SPATS2L, Spermatogenesis associated serine rich 2 like in Bos taurus

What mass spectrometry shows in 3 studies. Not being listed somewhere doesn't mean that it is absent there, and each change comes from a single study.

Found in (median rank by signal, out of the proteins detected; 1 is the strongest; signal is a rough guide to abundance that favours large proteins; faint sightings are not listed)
- myoblasts  rank 1300 of 4800 (1 study)
- rumen epithelium  rank 2000 of 3000 (1 study)
- testis  rank 3000 of 4400 (1 study)

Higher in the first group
- primary bovine myoblast lines derived from skeletal muscle and expanded in culture; conventional differentiation medium vs undifferentiated myoblasts in myoblast medium: 1.6x (n=2)